== ADP-ribosylation factor GTPase-activating protein 1 (ARFGAP1) in Homo sapiens (entries 1 to 265 of 796) ==

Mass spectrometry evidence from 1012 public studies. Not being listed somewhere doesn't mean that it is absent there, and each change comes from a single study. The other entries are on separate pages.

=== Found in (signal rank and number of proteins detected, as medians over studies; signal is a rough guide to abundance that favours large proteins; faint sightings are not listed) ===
head and neck squamous cell carcinoma tumor; no. 380 of 9200 (1 study)
small airway; no. 380 of 2600 (1 study)
RCC4 cells; no. 700 of 6300 (1 study)
cultured breast cell line; no. 810 of 6900 (1 study)
SK-MEL-147 cells; no. 870 of 8000 (1 study)
CA1 region of hippocampus; no. 770 of 5300 (1 study)
perirhinal cortex; no. 760 of 4900 (1 study)
SK-MEL-239 cells; no. 770 of 4700 (1 study)
HUVEC-CS cells; no. 910 of 5900 (1 study)
K029A cells; no. 960 of 6600 (1 study)
entorhinal cortex; no. 820 of 4800 (1 study)
SK-MEL-2 cells; no. 1100 of 8000 (1 study)
pancreatic cancer cells; no. 1100 of 7000 (2 studies, 810 to 1300)
placenta barrier model; no. 1100 of 7000 (1 study)
IMR-90 cells; no. 1100 of 7500 (1 study)
temporal cortex; no. 910 of 4800 (2 studies, 830 to 990)
HMC3 cells; no. 1200 of 8100 (2 studies, 670 to 1700)
PSN1 cells; no. 1300 of 8900 (1 study)
Flp-In T-REx 293 cells; no. 1200 of 8300 (1 study)
SNU-387 cells; no. 1100 of 6300 (2 studies)
SNU-C5 cells (Homo sapiens with Escherichia coli); no. 1300 of 9100 (1 study)
MFM223 and MDA-MB-231 cells; no. 1200 of 6900 (1 study)
OVCAR-3 cells; no. 1200 of 7300 (3 studies, 1100 to 2400)
SNU-C5 cells; no. 1300 of 8000 (1 study)
BLM cells; no. 1200 of 7700 (1 study)
Caco-2 cells (Homo sapiens with Severe acute respiratory syndrome coronavirus 2); no. 1000 of 5100 (4 studies, 810 to 1300)
NLF cells; no. 850 of 3600 (1 study)
prefrontal cortex; no. 1300 of 8500 (1 study)
COR-L24 cells; no. 1300 of 8500 (1 study)
SU.86.86 cells; no. 1300 of 7900 (1 study)
induced hepatocytes; no. 1100 of 5900 (1 study)
451Lu cells; no. 930 of 4000 (1 study)
bone marrow mesenchymal stem cells; no. 990 of 4400 (2 studies, 770 to 1200)
LPS141 cells; no. 1400 of 8200 (1 study)
SW1990 cells; no. 1300 of 7000 (1 study)
lentoid bodies; no. 1400 of 8700 (1 study)
coronary artery smooth muscle cells; no. 920 of 3600 (2 studies, 620 to 1200)
Calu-3 cells; no. 1300 of 7400 (2 studies, 1200 to 1500)
hippocampus; no. 1000 of 4200 (3 studies, 880 to 1100)
MNT-1 cells; no. 1200 of 5800 (2 studies, 850 to 1600)
osteoblasts; no. 1300 of 7100 (1 study)
BJ fibroblasts; no. 790 of 2500 (1 study)
MRC-5 cells (Homo sapiens with Simian adenovirus Y25 with Severe acute respiratory syndrome coronavirus 2); no. 1200 of 5900 (1 study)
WPMY-1 cells; no. 880 of 3100 (1 study)
KYSE-270 cells; no. 1500 of 8300 (1 study)
cerebral cortex; no. 1200 of 5500 (5 studies, 1100 to 1900)
SNU-423 cells; no. 1300 of 6600 (1 study)
OECM-1 cells; no. 1300 of 6700 (1 study)
AC16 cells; no. 1300 of 6500 (2 studies, 1200 to 1400)
Huh7 cells (Homo sapiens with Severe acute respiratory syndrome coronavirus 2); no. 1200 of 5900 (2 studies, 890 to 1600)
SCC61 cells; no. 940 of 3300 (1 study)
foreskin fibroblasts; no. 1400 of 7200 (1 study)
alveoli; no. 620 of 1400 (1 study)
AC16 cells (Homo sapiens with Severe acute respiratory syndrome coronavirus 2); no. 1100 of 4400 (1 study)
Merkel cell carcinoma xenograft tumor (Homo sapiens with Mus musculus); no. 1700 of 11000 (1 study)
SK-BR-3 cells; no. 1300 of 5700 (2 studies, 770 to 1800)
cholangiocytes; no. 1500 of 7500 (1 study)
meibomian gland carcinoma cells; no. 1100 of 3800 (1 study)
MRC-5 cells; no. 1200 of 4700 (2 studies, 1100 to 1300)
A549-ACE2 cells (Homo sapiens with Severe acute respiratory syndrome-related coronavirus); no. 1300 of 5700 (1 study)
LNCaP AI cells; no. 1400 of 6700 (1 study)
trophectoderm stem cells; no. 950 of 3000 (1 study)
mesenchymal stem cells; no. 1200 of 4800 (4 studies, 1100 to 1500)
A549-ACE2 cells (Homo sapiens with Severe acute respiratory syndrome coronavirus 2); no. 1300 of 5700 (3 studies, 1300 to 2200)
Caco-2 cells; no. 1200 of 4900 (6 studies, 650 to 2700)
LX-2 cells; no. 1500 of 7300 (2 studies, 1300 to 1700)
naive pluripotent stem cells; no. 1200 of 4300 (1 study)
hTERT RPE-1 cells; no. 1500 of 7100 (3 studies)
ERα-CALUX cells; no. 1200 of 4700 (1 study)
NCI-H2030 cells; no. 1400 of 6500 (2 studies, 1100 to 1800)
SK-MEL-28 cells; no. 1500 of 7000 (2 studies, 1300 to 1700)
T-REx-293 cells; no. 1500 of 7100 (2 studies, 1300 to 1700)
HPNE cells; no. 1300 of 4900 (1 study)
HCCLM3 cells; no. 1400 of 5800 (1 study)
tumor; no. 1400 of 6200 (1 study)
articular chondrocytes; no. 1600 of 7200 (1 study)
Calu-3 cells (Homo sapiens with Severe acute respiratory syndrome coronavirus 2); no. 1600 of 7400 (4 studies, 1100 to 2000)
U2OS cells; no. 1300 of 5000 (19 studies, middle half 1000 to 1900)
HLE-B3 cells; no. 1300 of 4600 (1 study)
luminal progenitor cells; no. 1400 of 5800 (1 study)
T-ALL cells; no. 1600 of 7500 (1 study)
A-498 cells; no. 1400 of 5300 (2 studies, 1200 to 1500)
U-87 MG cells; no. 1300 of 5200 (4 studies, 1000 to 1600)
HCT-15 cells; no. 1400 of 5900 (2 studies, 710 to 2100)
motor cortex; no. 1000 of 3000 (1 study)
NCI-H1975 cells; no. 1400 of 5500 (2 studies, 1300 to 1500)
NCI-H1650 cells; no. 1100 of 3300 (1 study)
MOLT-4 cells; no. 1400 of 5600 (2 studies)
EA.hy926 cells; no. 1700 of 7900 (2 studies, 1500 to 1800)
TT cells; no. 1700 of 8100 (1 study)
AGS cells; no. 1400 of 5300 (3 studies, 1300 to 1700)
hTERT-BJ-5ta fibroblasts; no. 920 of 2300 (1 study)
TIG-3 cells; no. 1600 of 6700 (1 study)
ARPE-19 cells; no. 1600 of 6600 (2 studies, 1400 to 1700)
iPSC-derived astrocytes; no. 1600 of 6900 (2 studies, 1300 to 1900)
SCC13 cells; no. 1300 of 4400 (1 study)
293T cells (Homo sapiens with Severe acute respiratory syndrome coronavirus 2); no. 1700 of 7600 (1 study)
SaOS-2 cells; no. 1600 of 7000 (1 study)
Huh7 cells; no. 1600 of 7200 (11 studies, middle half 1600 to 2000)
transplanted colon organoids; no. 1300 of 4700 (1 study)
BJ-5ta cells; no. 1600 of 6400 (1 study)
OVSAHO cells; no. 1400 of 5000 (1 study)
middle temporal gyrus; no. 1100 of 3200 (1 study)
293T cells; no. 1700 of 7600 (1 study)
epithelium overlying fibroblastic foci; no. 990 of 2500 (1 study)
RC-K8 cells; no. 1700 of 7800 (1 study)
cytotrophoblast progenitor cells; no. 1100 of 2900 (1 study)
NCI-H838 cells; no. 1100 of 3100 (1 study)
mesangial cells; no. 1600 of 6800 (1 study)
urothelial tumoroids; no. 1200 of 3800 (1 study)
Huh7 cells (Homo sapiens with MERS coronavirus); no. 1700 of 6900 (1 study)
HEK293 Flp-In cells; no. 1900 of 8400 (1 study)
skin fibroblasts; no. 1300 of 4100 (7 studies, 790 to 2200)
iPSC-derived endothelial cells; no. 1700 of 6700 (1 study)
A549-ACE2 cells; no. 1500 of 5700 (3 studies, 1300 to 2300)
Panc-1 cells; no. 1700 of 6600 (5 studies, 1300 to 2000)
myoblasts; no. 1200 of 3400 (1 study)
mammary xenograft tumor (Homo sapiens with Mus musculus); no. 1800 of 8100 (1 study)
dental pulp stem cells; no. 1400 of 4400 (1 study)
MKN45 cells; no. 1000 of 2400 (1 study)
iPSC-derived neuronal cells; no. 1800 of 7600 (1 study)
RPTEC/TERT1 cells; no. 1200 of 3300 (2 studies, 1000 to 1400)
SKOV3-IP1 cells; no. 1600 of 6300 (1 study)
JHOC-5 cells; no. 1700 of 6900 (2 studies, 1500 to 1900)
adipose-derived stem cells; no. 1200 of 3100 (1 study)
pancreatic tumor; no. 1900 of 8200 (2 studies, 1200 to 2600)
Flp-In 293 cells; no. 1800 of 7700 (1 study)
NCH82 cells; no. 1100 of 2600 (1 study)
white matter; no. 1700 of 6900 (1 study)
PC-3 cells; no. 1700 of 6400 (9 studies, middle half 1400 to 1800)
sensorimotor cortex; no. 1200 of 3200 (1 study)
MDA-MB-231-LM2 cells; no. 1600 of 5600 (1 study)
embryoid bodies; no. 1800 of 7200 (1 study)
giant cell tumor of bone cells; no. 1800 of 7000 (1 study)
NCI-H1568 cells; no. 1800 of 7200 (1 study)
fibroblasts (Homo sapiens with human cytomegalovirus); no. 1700 of 6600 (1 study)
frontal cortex; no. 1300 of 3900 (4 studies, 900 to 2400)
astrocytes; no. 1600 of 5600 (1 study)
honeycomb cyst airway; no. 1300 of 3500 (1 study)
LM3 cells; no. 1500 of 5300 (1 study)
KURAMOCHI cells; no. 1500 of 5100 (1 study)
Huh7 cells (Homo sapiens with SARS coronavirus); no. 1700 of 6500 (1 study)
ovarian clear cell carcinoma cells; no. 1700 of 6100 (1 study)
myoblasts (Homo sapiens with Zika virus); no. 1200 of 3300 (1 study)
HK-2 cells (Homo sapiens with Severe acute respiratory syndrome coronavirus 2); no. 1400 of 4300 (1 study)
BT-549 cells; no. 1700 of 5900 (4 studies, 1400 to 2800)
N/TERT keratinocytes; no. 1500 of 4700 (1 study)
OV231 cells; no. 1800 of 7200 (1 study)
cerebellum; no. 1300 of 3700 (5 studies, 890 to 2400)
A549 cells (Homo sapiens with Simian adenovirus Y25 with Severe acute respiratory syndrome coronavirus 2); no. 1700 of 6400 (1 study)
hCMEC/D3 cells; no. 1600 of 5500 (2 studies, 1500 to 1700)
T47D cells; no. 1500 of 4800 (7 studies, 920 to 3200)
urothelial tumor cells; no. 1300 of 3700 (1 study)
aortic smooth muscle cells; no. 1600 of 5300 (1 study)
MCF7 and T47D cells; no. 1900 of 7400 (1 study)
SW480 and SW620 cells; no. 1300 of 3700 (1 study)
Hep3B2.1-7 cells; no. 1800 of 6600 (1 study)
HepG2 cells; no. 1700 of 5800 (21 studies, middle half 1300 to 2100)
BT-474 cells; no. 1700 of 5800 (4 studies, 1200 to 2000)
OKF6/TERT1 cells; no. 1400 of 4100 (1 study)
C-28/I2 cells; no. 1400 of 3800 (1 study)
podocytes; no. 1100 of 2700 (2 studies, 960 to 1300)
lymphoma cell lines; no. 2100 of 9100 (1 study)
pericytes; no. 1800 of 6500 (1 study)
OVCAR-8 cells; no. 1800 of 6300 (2 studies)
renal proximal tubular epithelial cells (Homo sapiens with BK polyomavirus); no. 1900 of 7500 (1 study)
H441 cells; no. 2000 of 7600 (3 studies, 1800 to 2500)
SGBS preadipocytes; no. 1100 of 2600 (1 study)
786-O cells; no. 1100 of 2200 (1 study)
parietal cortex; no. 1400 of 3700 (1 study)
renal proximal tubular epithelial cells; no. 2000 of 7500 (1 study)
BT12 cells; no. 1100 of 2400 (1 study)
HFFF-TERT fibroblasts (Homo sapiens with Human betaherpesvirus 5); no. 1900 of 7000 (2 studies)
cancer-associated fibroblasts; no. 1900 of 6700 (2 studies, 1300 to 2500)
SW620 cells; no. 1900 of 6700 (4 studies, 1100 to 2200)
A375 cells; no. 1800 of 6000 (13 studies, middle half 1500 to 2000)
SiHa cells (Homo sapiens with Human papillomavirus type 16); no. 1400 of 3900 (1 study)
pericytes (Homo sapiens with Human immunodeficiency virus 1 with Severe acute respiratory syndrome coronavirus 2); no. 1900 of 6500 (1 study)
HMy2.C1R cells; no. 2000 of 7700 (1 study)
A375R cells; no. 1700 of 5600 (1 study)
pericytes (Homo sapiens with Severe acute respiratory syndrome coronavirus 2); no. 1900 of 6500 (1 study)
1321N1 cells; no. 2400 of 11000 (1 study)
MCF-7 cells; no. 1600 of 4600 (30 studies, middle half 1300 to 2200)
HCC1937 cells; no. 1500 of 4100 (1 study)
BT-20 cells; no. 1800 of 6000 (2 studies, 1600 to 2000)
A549 cells; no. 1900 of 6300 (27 studies, middle half 1700 to 2600)
LGG275 astrocytoma cells; no. 1700 of 5300 (1 study)
NT2 cells; no. 1800 of 6100 (2 studies, 1200 to 2400)
retinal pigment epithelium; no. 2000 of 7100 (1 study)
A1847 cells; no. 1600 of 4400 (1 study)
dermal fibroblasts; no. 1800 of 5700 (8 studies, middle half 1400 to 1900)
dermal microvascular endothelial cells; no. 1900 of 6700 (2 studies, 1000 to 2800)
Panc 10.05 cells; no. 1700 of 5500 (1 study)
temporal lobe; no. 1500 of 3800 (1 study)
low-grade serous ovarian carcinoma cell lines; no. 1800 of 5500 (1 study)
pancreatic cancer cell lines; no. 1400 of 3500 (1 study)
Mast97 cells; no. 2200 of 8700 (1 study)
osteosarcoma cells; no. 2000 of 7100 (1 study)
hESC-derived organoids; no. 2000 of 7200 (1 study)
HFFF2 cells; no. 2000 of 6700 (1 study)
HPAF-II cells; no. 1400 of 3400 (2 studies, 920 to 1900)
trophectoderm-like cells; no. 2200 of 8600 (1 study)
HFE145 cells; no. 1200 of 2400 (1 study)
VL-17A cells; no. 1900 of 6100 (1 study)
DAOY cells; no. 1900 of 5900 (2 studies, 1200 to 2500)
A549 cells (Homo sapiens with Severe acute respiratory syndrome coronavirus 2); no. 1600 of 4500 (3 studies, 1400 to 2300)
iPSC-derived neural cells; no. 2200 of 8300 (1 study)
CHME3 cells; no. 1500 of 3800 (1 study)
SQ20B cells; no. 1400 of 3200 (1 study)
A549 cells (Homo sapiens with Influenza A virus); no. 2100 of 7100 (4 studies, 1800 to 3900)
iPSC-derived retinal pigment epithelium; no. 2100 of 7600 (1 study)
KMS-34 cells; no. 1700 of 4700 (1 study)
OV81.2 cells; no. 2100 of 7200 (1 study)
HFFF2 cells (Homo sapiens with Human betaherpesvirus 5); no. 2000 of 6800 (1 study)
HCA2 fibroblasts; no. 1100 of 2000 (1 study)
SW1463 cells; no. 2300 of 8600 (1 study)
occipital cortex; no. 1500 of 3800 (1 study)
iPS cells; no. 2100 of 7100 (2 studies, 1800 to 2300)
LS180 cells; no. 2600 of 11000 (1 study)
KBM-7 cells; no. 2200 of 7500 (1 study)
PNT1A cells; no. 1800 of 5300 (1 study)
MDA-MB-231 cells; no. 1700 of 4700 (34 studies, middle half 1300 to 2200)
HBEC3-KT cells; no. 1700 of 4600 (1 study)
olfactory neuroepithelial cells; no. 1400 of 2900 (1 study)
astrocytes (Homo sapiens with Severe acute respiratory syndrome coronavirus 2); no. 1900 of 5600 (1 study)
iPSC-derived astrocytes (Homo sapiens with JC polyomavirus); no. 2200 of 7600 (1 study)
HEK293 cells; no. 2000 of 6400 (41 studies, middle half 1700 to 2400)
NALM-6 cells; no. 2300 of 8100 (1 study)
hippocampal graft (Homo sapiens with Mus musculus); no. 2200 of 7600 (1 study)
Huh-7 Lunet cells; no. 1300 of 2700 (1 study)
143B cells; no. 1700 of 4500 (1 study)
RKO cells; no. 1900 of 5600 (8 studies, middle half 1700 to 2200)
blood outgrowth endothelial cells; no. 2300 of 8300 (1 study)
induced pluripotent stem cells; no. 2200 of 7500 (16 studies, middle half 1500 to 2800)
WM239A cells; no. 2200 of 7200 (1 study)
GSC456 glioblastoma stem cells; no. 2100 of 7000 (1 study)
Ewing sarcoma cells; no. 2200 of 7300 (1 study)
HT-29 cells; no. 2200 of 7500 (5 studies, 960 to 3200)
skeletal muscle myotubes; no. 1500 of 3400 (2 studies, 1400 to 1600)
fibroblasts (Homo sapiens with Murine respirovirus); no. 2200 of 7300 (1 study)
HFF-1 cells; no. 1800 of 4700 (4 studies, 1600 to 2200)
A431 cells; no. 2300 of 7900 (3 studies, 1800 to 4000)
OPM-2 cells; no. 2300 of 8100 (1 study)
cultured adipocytes; no. 2000 of 6000 (1 study)
BT40 cells; no. 1800 of 4600 (1 study)
JSQ-3 cells; no. 1500 of 3300 (1 study)
trophoblast stem cells; no. 1900 of 5200 (2 studies)
PEO1 cells; no. 2100 of 6300 (1 study)
kidney tubular epithelial cells; no. 2500 of 9200 (1 study)
1BR3-hTERT cells; no. 2200 of 7400 (1 study)
cartilage chondrocytes; no. 1400 of 3100 (1 study)
HepAD38 cells; no. 1700 of 4400 (1 study)
iPSC-derived cortical neurons; no. 1900 of 5500 (2 studies, 1200 to 2600)
UT-7 cells; no. 2000 of 5900 (1 study)
H1299 cells; no. 2200 of 7300 (3 studies, 1400 to 2600)
mature monocyte-derived dendritic cells (Homo sapiens with human herpesvirus 1); no. 1600 of 3800 (1 study)
cancer cell lines; no. 2200 of 6900 (2 studies, 1500 to 2800)
imBMEP-A cells; no. 1600 of 3500 (1 study)
SW480 cells; no. 2200 of 6700 (8 studies, middle half 1800 to 2700)
colorectal cancer organoids; no. 2100 of 6300 (2 studies, 1700 to 2500)
Ishikawa cells; no. 1900 of 5400 (2 studies, 870 to 3000)
NCI-H929 cells; no. 2400 of 8500 (1 study)
T2 cells; no. 1800 of 4700 (1 study)
NT2-D1 cells; no. 1800 of 4800 (1 study)
dorsolateral prefrontal cortex; no. 1400 of 2800 (1 study)